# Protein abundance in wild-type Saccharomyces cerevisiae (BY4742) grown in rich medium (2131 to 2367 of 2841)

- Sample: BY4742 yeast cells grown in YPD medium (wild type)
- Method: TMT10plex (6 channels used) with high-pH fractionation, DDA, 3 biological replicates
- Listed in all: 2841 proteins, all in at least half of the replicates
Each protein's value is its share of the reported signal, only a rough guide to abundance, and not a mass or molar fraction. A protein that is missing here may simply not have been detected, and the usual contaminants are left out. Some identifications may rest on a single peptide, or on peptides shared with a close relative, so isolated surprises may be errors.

gene	protein_name	amount (ppm)
YFH7	ATP-dependent kinase YFH7	27
NDI1	Rotenone-insensitive NADH-ubiquinone oxidoreductase, mitochondrial	27
PPM1	Leucine carboxyl methyltransferase 1	27
HUL5	E3 ubiquitin-protein ligase HUL5	27
MAK32	Protein MAK32	27
DUO1	DASH complex subunit DUO1	27
TMA17	Translation machinery-associated protein 17	27
NKP1	Inner kinetochore subunit NKP1	26
MSC6	Meiotic sister-chromatid recombination protein 6, mitochondrial	26
SAS5	Something about silencing protein 5	26
SWD3	COMPASS component SWD3	26
VPS51	Vacuolar protein sorting-associated protein 51	26
FCY2	Purine-cytosine permease FCY2	26
EHT1	Medium-chain fatty acid ethyl ester synthase/esterase 2	26
MAG2	E3 ubiquitin-protein ligase MAG2	26
NOP15	Ribosome biogenesis protein 15	26
RTN2	Reticulon-like protein 2	26
BMT5	25S rRNA (uridine(2634)-N(3))-methyltransferase	26
ANY1	Scramblase ANY1	26
PAI3	Protease A inhibitor 3	26
ALT1	Alanine aminotransferase, mitochondrial	26
SEY1	Protein SEY1	26
BMT6	25S rRNA (uridine(2843)-N(3))-methyltransferase	26
YOL107W	Transmembrane protein 115 homolog	26
RSM19	Small ribosomal subunit protein uS19m	25
COG5	Conserved oligomeric Golgi complex subunit 5	25
IES6	Chromatin-remodeling complex subunit IES6	25
BUD21	U3 small nucleolar RNA-associated protein 16	25
IMP4	U3 small nucleolar ribonucleoprotein protein IMP4	25
JLP2	Protein JLP2	25
BUR2	Protein BUR2	25
YPL108W	Uncharacterized protein YPL108W	25
KTR6	Mannosyltransferase KTR6	25
SNU71	U1 small nuclear ribonucleoprotein component SNU71	25
PRP24	U4/U6 snRNA-associated-splicing factor PRP24	25
YKL091C	CRAL-TRIO domain-containing protein YKL091C	25
FCP1	RNA polymerase II subunit A C-terminal domain phosphatase	24
SWI6	Regulatory protein SWI6	24
PTH2	Peptidyl-tRNA hydrolase 2	24
CBP6	Cytochrome B pre-mRNA-processing protein 6	24
VPS15	Serine/threonine-protein kinase VPS15	24
OCH1	Initiation-specific alpha-1,6-mannosyltransferase	24
PDC5	Pyruvate decarboxylase isozyme 2	24
SNZ3	Probable pyridoxal 5'-phosphate synthase subunit SNZ3	24
SSU72	RNA polymerase II subunit A C-terminal domain phosphatase SSU72	24
YPR010C-A	UPF0495 protein YPR010C-A	24
MRPL24	Large ribosomal subunit protein bL28m	24
KIN1	Serine/threonine protein kinase KIN1	24
PIC2	Mitochondrial phosphate carrier protein 2	24
BUD17	Putative pyridoxal kinase BUD17	24
TSC10	3-ketodihydrosphingosine reductase TSC10	24
CAB5	Dephospho-CoA kinase CAB5	23
TOM20	Mitochondrial import receptor subunit TOM20	23
COY1	Protein CASP	23
FZF1	Zinc finger protein FZF1	23
HSP150	Cell wall mannoprotein HSP150	23
VPS45	Vacuolar protein sorting-associated protein 45	23
MRPS12	Small ribosomal subunit protein uS12m	23
DCG1	Protein DCG1	23
MIX23	Mitochondrial intermembrane space cysteine motif-containing protein MIX23	23
HXT5	Probable glucose transporter HXT5	23
GAL83	SNF1 protein kinase subunit beta-3	23
FIP1	Pre-mRNA polyadenylation factor FIP1	23
PEX6	Peroxisomal ATPase PEX6	23
ARG3	Ornithine carbamoyltransferase	23
IOC3	ISWI one complex protein 3	22
PCT1	Choline-phosphate cytidylyltransferase	22
PDC6	Pyruvate decarboxylase isozyme 3	22
ERO1	Endoplasmic oxidoreductin-1	22
KCS1	Inositol hexakisphosphate kinase 1	22
OAC1	Mitochondrial oxaloacetate transport protein	22
SWC5	SWR1-complex protein 5	22
PXL1	Paxillin-like protein 1	22
LTO1	Protein LTO1	22
TY2B-DR1	Transposon Ty2-DR1 Gag-Pol polyprotein	22
SEC11	Signal peptidase complex catalytic subunit SEC11	22
TCB2	Tricalbin-2	22
GOT1	Protein transport protein GOT1	22
DIG1	Down-regulator of invasive growth 1	22
YLR345W	Putative 6-phosphofructo-2-kinase/fructose-2,6-bisphosphatase YLR345W	21
RIP1	Cytochrome b-c1 complex subunit Rieske, mitochondrial	21
IFH1	Protein IFH1	21
CCC1	Protein CCC1	21
FUB1	Silencing boundary-establishment protein FUB1	21
MRX12	MIOREX complex component 12	21
MRPL10	Large ribosomal subunit protein uL15m	21
ROX1	Repressor ROX1	21
GRX5	Monothiol glutaredoxin-5, mitochondrial	21
MCM7	DNA replication licensing factor MCM7	21
LCB1	Serine palmitoyltransferase 1	21
SUR7	Protein SUR7	21
YET3	Endoplasmic reticulum transmembrane protein 3	21
YGL159W	Uncharacterized protein YGL159W	21
UTP18	U3 small nucleolar RNA-associated protein 18	21
OCA2	Tyrosine-protein phosphatase-like protein OCA2	21
YDR514C	Uncharacterized protein YDR514C	21
BIM1	Protein BIM1	21
AKR1	Palmitoyltransferase AKR1	21
YMR310C	Putative methyltransferase YMR310C	21
YHR097C	Uncharacterized protein YHR097C	20
MNN9	Mannan polymerase complexes subunit MNN9	20
FYV7	rRNA-processing protein FYV7	20
GFD1	mRNA transport factor GFD1	20
SML1	Ribonucleotide reductase inhibitor protein SML1	20
MRPS18	Small ribosomal subunit protein uS11m	20
MTR3	Exosome complex component MTR3	20
HSU1	Homocysteine/cysteine synthase	20
CHS3	Chitin synthase 3	20
PSH1	RING finger protein PSH1	20
PDP3	NuA3 HAT complex component PDP3	20
RFA2	Replication factor A protein 2	20
SPE1	Ornithine decarboxylase	20
MSI1	Histone-binding protein MSI1	20
CBP3	Protein CBP3, mitochondrial	20
ECM38	Glutathione hydrolase proenzyme	20
YTA12	Mitochondrial inner membrane m-AAA protease component YTA12	20
TRS31	Trafficking protein particle complex subunit 31	20
STV1	V-type proton ATPase subunit a, Golgi isoform	20
FSH2	Family of serine hydrolases 2	19
RPL9B	Large ribosomal subunit protein uL6B	19
LOT6	NAD(P)H-dependent FMN reductase LOT6	19
COG8	Conserved oligomeric Golgi complex subunit 8	19
SHE10	Outer spore wall assembly protein SHE10	19
XRS2	DNA repair protein XRS2	19
VPS28	Vacuolar protein sorting-associated protein 28	19
MYO1	Myosin-1	19
QCR6	Cytochrome b-c1 complex subunit 6, mitochondrial	19
SNX4	Sorting nexin-4	19
GGC1	Mitochondrial GTP/GDP carrier protein 1	19
OCT1	Mitochondrial intermediate peptidase	19
RTT103	Regulator of Ty1 transposition protein 103	19
MSC3	Meiotic sister-chromatid recombination protein 3	19
UBC4	Ubiquitin-conjugating enzyme E2 4	19
YNL193W	Uncharacterized protein YNL193W	19
NUP84	Nucleoporin NUP84	19
PTC5	[Pyruvate dehydrogenase [acetyl-transferring]]-phosphatase 1, mitochondrial	19
YKL023W	Uncharacterized protein YKL023W	19
PCL6	PHO85 cyclin-6	19
PHO89	Phosphate permease PHO89	19
BMT2	25S rRNA (adenine(2142)-N(1))-methyltransferase	19
SLG1	Protein SLG1	18
AKL1	Serine/threonine-protein kinase AKL1	18
PTM1	Membrane protein PTM1	18
LIN1	Protein LIN1	18
NCE103	Carbonic anhydrase	18
COA6	Cytochrome c oxidase assembly factor 6	18
MSW1	Tryptophan--tRNA ligase, mitochondrial	18
BCH2	Protein BCH2	18
ERG24	Delta(14)-sterol reductase ERG24	18
NTA1	Protein N-terminal amidase	18
LSM3	LSM complex subunit LSM3	18
LDB19	Protein LDB19	18
PXR1	Protein PXR1	17
NUP192	Nucleoporin NUP192	17
WBP1	Dolichyl-diphosphooligosaccharide--protein glycosyltransferase subunit WBP1	17
AIM3	Altered inheritance of mitochondria protein 3	17
PTR2	Peptide transporter PTR2	17
MRC1	Mediator of replication checkpoint protein 1	17
TPK2	cAMP-dependent protein kinase type 2	17
THG1	tRNA(His) guanylyltransferase	17
SOK2	Protein SOK2	17
GSM1	Glucose starvation modulator protein 1	17
YHR122W	MIP18 family protein YHR122W	17
CUE3	RQC trigger complex subunit CUE3	17
EFR3	Protein EFR3	17
NAB6	RNA-binding protein NAB6	17
ATG3	Autophagy-related protein 3	17
VMA9	V-type proton ATPase subunit e	17
PFF1	Vacuolar membrane protease	17
MRPL9	Large ribosomal subunit protein uL3m	17
RTT106	Histone chaperone RTT106	17
FAP1	FKBP12-associated protein 1	17
YLH47	LETM1 domain-containing protein YLH47, mitochondrial	17
ISM1	Isoleucine--tRNA ligase, mitochondrial	17
MRP20	Large ribosomal subunit protein uL23m	16
DAP1	Damage response protein 1	16
YME1	Mitochondrial inner membrane i-AAA protease supercomplex subunit YME1	16
PAM16	Mitochondrial import inner membrane translocase subunit TIM16	16
SWD1	COMPASS component SWD1	16
ISA2	Iron-sulfur assembly protein 2	16
GYP1	GTPase-activating protein GYP1	16
MSL1	U2 small nuclear ribonucleoprotein B''	16
SMC1	Structural maintenance of chromosomes protein 1	16
TAP42	Type 2A phosphatase-associated protein 42	16
PEP8	Carboxypeptidase Y-deficient protein 8	16
SCH9	Serine/threonine-protein kinase SCH9	16
CRZ1	Transcriptional regulator CRZ1	16
PUS9	tRNA pseudouridine(32) synthase, mitochondrial	16
SUM1	Suppressor of mar1-1 protein	16
GYP5	GTPase-activating protein GYP5	16
IRC15	Increased recombination centers protein 15	16
RGD2	Rho-GTPase-activating protein RGD2	16
YDR115W	Large ribosomal subunit protein bL34m	16
BOI2	BEM1-interacting protein 2	16
RRD2	Serine/threonine-protein phosphatase 2A activator 2	16
SVP26	Protein SVP26	16
RPS0A	Small ribosomal subunit protein uS2A	15
PRP31	Pre-mRNA-processing factor 31	15
PPH3	Serine/threonine-protein phosphatase 4 catalytic subunit	15
FCF1	rRNA-processing protein FCF1	15
ENV9	Probable oxidoreductase ENV9	15
DPB2	DNA polymerase epsilon subunit B	15
DCN1	Defective in cullin neddylation protein 1	15
SRB5	Mediator of RNA polymerase II transcription subunit 18	15
PRY3	Cell wall protein PRY3	15
TRS20	Trafficking protein particle complex subunit 20	15
YIL161W	Uncharacterized protein YIL161W	15
DNF1	Phospholipid-transporting ATPase DNF1	15
CTM1	Cytochrome c lysine N-methyltransferase 1	15
SWA2	Auxilin-like clathrin uncoating factor SWA2	15
FTR1	Plasma membrane iron permease	15
REX4	RNA exonuclease 4	14
PRI2	DNA primase large subunit	14
FLC2	Flavin carrier protein 2	14
YDR239C	Uncharacterized protein YDR239C	14
RTS2	Zinc finger protein RTS2	14
SLM2	Phosphatidylinositol 4,5-bisphosphate-binding protein SLM2	14
PAM17	Presequence translocated-associated motor subunit PAM17, mitochondrial	14
THI7	Thiamine transporter	14
BLI1	Biogenesis of lysosome-related organelles complex 1 subunit BLI1	14
FAL1	ATP-dependent RNA helicase FAL1	14
COX13	Cytochrome c oxidase subunit 13, mitochondrial	14
ESC1	Silent chromatin protein ESC1	14
YPL216W	Putative ISWI chromatin-remodeling complex subunit YPL216W	14
RSM27	Small ribosomal subunit protein mS33	14
NNF1	Kinetochore-associated protein NNF1	14
PML1	Pre-mRNA leakage protein 1	14
CMK2	Calcium/calmodulin-dependent protein kinase II	14
MNN11	Probable alpha-1,6-mannosyltransferase MNN11	14
PPH22	Serine/threonine-protein phosphatase PP2A-2 catalytic subunit	14
COG7	Conserved oligomeric Golgi complex subunit 7	14
CDC40	Pre-mRNA-processing factor 17	14
FYV10	GID complex subunit 9	13
RTC5	Restriction of telomere capping protein 5	13
RQT4	RQC trigger complex subunit RQT4	13
SLM1	Phosphatidylinositol 4,5-bisphosphate-binding protein SLM1	13
NUF2	Kinetochore protein NUF2	13